**Copz2 Coatomer subunit zeta-2, Mus musculus**

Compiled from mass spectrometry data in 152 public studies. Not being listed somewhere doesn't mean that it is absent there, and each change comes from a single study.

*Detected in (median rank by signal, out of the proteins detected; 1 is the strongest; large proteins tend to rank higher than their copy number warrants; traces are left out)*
- pancreas  no. 730 of 4800 (4 studies, 490 to 1200)
- calvarial osteoblasts  no. 730 of 4800 (1 study)
- Paneth cells (Mus musculus with Salmonella enterica)  no. 1000 of 4600 (1 study)
- submandibular gland  no. 960 of 3900 (1 study)
- Paneth cells  no. 1100 of 4600 (1 study)
- sublingual gland  no. 1000 of 3900 (1 study)
- CGR8 cells  no. 1300 of 6000 (1 study)
- prostate  no. 930 of 3100 (2 studies, 760 to 1100)
- nucleus pulposus  no. 1200 of 4300 (1 study)
- tenocytes  no. 1600 of 6200 (1 study)
- pancreatic islets  no. 1600 of 5700 (6 studies, 980 to 2700)
- Hepa 1-6 cells  no. 1500 of 4500 (1 study)
- small intestine  no. 2000 of 6900 (1 study)
- cortical thymic epithelial cells  no. 1400 of 2900 (1 study)
- fibroblasts  no. 2200 of 7900 (1 study)
- skin  no. 2000 of 5500 (2 studies, 1400 to 2500)
- lung fibroblasts  no. 2300 of 7100 (1 study)
- C2C12 myotubes  no. 1700 of 3800 (3 studies, 1200 to 4700)
- 3T3-L1 adipocytes  no. 1500 of 3000 (1 study)
- aorta  no. 2000 of 4600 (2 studies, 1700 to 2300)
- pericytes  no. 2100 of 5000 (1 study)
- forepaw  no. 1800 of 3500 (1 study)
- embryonic fibroblasts  no. 2400 of 6400 (16 studies, middle half 1800 to 2600)
- NIH-3T3 cells  no. 2100 of 4900 (3 studies, 1700 to 2900)
- adipose tissue  no. 2500 of 6500 (1 study)
- epididymal white adipose tissue  no. 2500 of 6200 (3 studies, 1900 to 2800)
- subcutaneous adipose tissue  no. 2900 of 8700 (1 study)
- paw skin  no. 2600 of 6900 (2 studies, 2400 to 2800)
- sciatic nerve  no. 2700 of 7000 (3 studies, 2400 to 3300)
- skin fibroblasts  no. 2400 of 5400 (1 study)
- diaphragm  no. 2600 of 6100 (1 study)
- stomach  no. 3000 of 7700 (3 studies, 2800 to 3600)
- liver sinusoidal endothelial cells  no. 2700 of 6500 (1 study)
- back skin  no. 2100 of 3600 (1 study)
- visceral adipose tissue  no. 2800 of 6300 (2 studies, 2700 to 2900)
- kidney glomerulus  no. 3300 of 8800 (1 study)
- skeletal muscle  no. 2600 of 5100 (2 studies, 2500 to 2700)
- heart left ventricle  no. 2600 of 5100 (2 studies, 2400 to 2700)
- soleus muscle  no. 2600 of 5000 (3 studies, 1900 to 3500)
- NCU10K cells  no. 2400 of 3600 (1 study)
- gastrocnemius muscle  no. 2700 of 4700 (2 studies, 2600 to 2800)
- gonadal white adipocytes  no. 3500 of 7600 (1 study)
- heart  no. 3200 of 6500 (3 studies, 2800 to 4300)
- large intestine  no. 3400 of 7300 (1 study)
- cortical astrocytes  no. 3300 of 6500 (1 study)
- muscle  no. 2400 of 3500 (1 study)
- kidney tubules  no. 3300 of 6600 (1 study)
- B16 cells  no. 3100 of 5600 (1 study)
- colon  no. 4000 of 9400 (2 studies, 3500 to 4500)
- MIN6 cells  no. 3800 of 8300 (1 study)
- peritoneal macrophages  no. 3500 of 6800 (1 study)
- liver  no. 3400 of 6000 (33 studies, middle half 3200 to 3900)
- gonadal adipose tissue  no. 3500 of 6400 (1 study)
- lung  no. 3800 of 7400 (8 studies, middle half 3200 to 4300)
- ovary  no. 3900 of 7900 (1 study)
- left ventricle  no. 3100 of 5000 (2 studies, 2900 to 3300)
- cardiac outflow tract  no. 3500 of 6200 (1 study)
- brown adipose tissue  no. 3500 of 6000 (4 studies, 2400 to 3900)
- kidney  no. 3700 of 6400 (8 studies, middle half 2900 to 4100)
- microglia  no. 4000 of 7400 (3 studies, 2800 to 5200)
- subcutaneous white adipose tissue  no. 3600 of 6100 (3 studies, 2500 to 3700)
- glomerulus  no. 3700 of 6300 (3 studies, 3600 to 5300)
- C2C12 cells  no. 3700 of 6100 (2 studies, 3200 to 4200)
- splenic red pulp macrophages  no. 3800 of 6400 (1 study)
- thoracic aorta  no. 4400 of 7900 (1 study)
- pancreatic epithelial cells  no. 3700 of 5400 (1 study)
- thymus  no. 4500 of 7900 (2 studies, 4000 to 4900)
- brain endothelial cells  no. 3800 of 5500 (3 studies, 2300 to 4700)
- glomeruli  no. 5100 of 9700 (1 study)
- neuroblastoma tumor  no. 4700 of 8200 (2 studies, 3200 to 6200)
- testis  no. 4900 of 8900 (2 studies, 4600 to 5300)
- spinal cord macrophages  no. 4800 of 8400 (1 study)
- CD8+ T cells  no. 5000 of 7700 (2 studies, 4800 to 5200)
- bone marrow-derived macrophages  no. 5500 of 7800 (1 study)

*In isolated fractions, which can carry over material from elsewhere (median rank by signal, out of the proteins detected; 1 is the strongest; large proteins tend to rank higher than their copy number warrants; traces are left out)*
- brain microvessels, microvascular fragments  no. 1500 of 9100 (1 study)

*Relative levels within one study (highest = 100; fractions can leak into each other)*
- paw skin 100, sciatic nerve 79, dorsal root ganglion 25, dorsal spinal cord 11

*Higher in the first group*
- 50 nM rapamycin (40 h) vs DMSO in Ctu1 knockout cells, in mouse EPP2 pancreatic cancer cells with doxycycline-induced Cas9: 1.9x (n=5)
- 50 nM rapamycin (40 h) vs DMSO in Elp3 knockout cells, in mouse EPP2 pancreatic cancer cells with doxycycline-induced Cas9: 1.6x (n=5)
- heterozygous Chchd10 mutant knock-in vs wild type, in heart tissue of mice: 1.3x (n=4)
- high-fat diet-induced obesity vs chow-fed control, in inguinal white adipose tissue of adult male C57BL/6J mice: 2x (n=5)
- 32 °C vs 37 °C, both in 350 mOsm/l medium, in quiescent primary lung fibroblasts from mice, grown to confluence in culture: 1.8x (n=2)
- IgE, IL-4 and IL-33 vs untreated, in cultured primary mouse mast cells: 2x (n=4)
- tirapazamine-resistant subline (kept in 5 µM tirapazamine) vs parental line, in mouse MH22a hepatoma cells: 1.7x (n=3)

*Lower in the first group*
- Acly shRNA knockdown vs control, in mouse C3H10T1/2 cells: 1.8x (n=3)
- CYLD-deficient vs wild-type, day 4 of reprogramming, in mouse embryonic fibroblasts and early iPSC colonies during reprogramming with Yamanaka factors: 2.6x (n=3)
- medium from Atg7 knockout adipocytes vs medium from wild type adipocytes, both on high-fat diet, in medium conditioned for 24 h by gonadal white adipose tissue adipocytes from high-fat-diet-fed mice: 1.6x (n=4)
- wild-type Citrobacter rodentium infection vs uninfected, in intestinal epithelial cells isolated from the colon of mice: 1.4x (n=2)
- 30% caloric restriction vs ad libitum feeding, both with vehicle, in kidney of adult male C57Bl6 mice: quantified only in ad libitum (n=5)
- 4 weeks vs 1 week of age, in liver of C57BL/6J mice: 1.8x (n=10)
- day 21 vs day 7 of osteogenic differentiation, in matrix vesicles isolated from extracellular matrix of MC3T3-E1 mouse osteoblast cultures: 1.6x (n=3)
- Erk1 R84S vs wild-type Erk1, day 3, in NIH3T3 mouse fibroblast stable clones expressing human Erk1: 2.5x (n=3)
- Erk1 R84H vs wild-type Erk1, day 3, in NIH3T3 mouse fibroblast stable clones expressing human Erk1: 2.2x (n=3)
- beta-cell Vps41 knockout vs floxed control, in pancreatic islets of female mice: 1.6x (n=3)
- 14-week-old vs 4-week-old females, in paw skin (dermis and epidermis) of C57BL/6J mice: 2.8x (n=4)
- 14-week-old vs 4-week-old females, in sciatic nerve of C57BL/6J mice: 1.7x (n=3)
- old vs young, in back skin of mice: 1.7x (n=4)

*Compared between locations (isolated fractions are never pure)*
- cTECs vs mTECs, in Mus musculus: 1.5x higher (n=3)